## Leukotriene A(4) hydrolase (CG10602) in Drosophila melanogaster

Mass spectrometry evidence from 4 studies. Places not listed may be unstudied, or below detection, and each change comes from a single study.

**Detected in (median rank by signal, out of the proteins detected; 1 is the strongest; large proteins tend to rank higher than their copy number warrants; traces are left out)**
  embryo	no. 160 of 1600 (1 study)
  midgut	no. 180 of 1400 (1 study)
  S2R+ cells	no. 470 of 4200 (1 study)
  whole body	no. 520 of 3100 (1 study)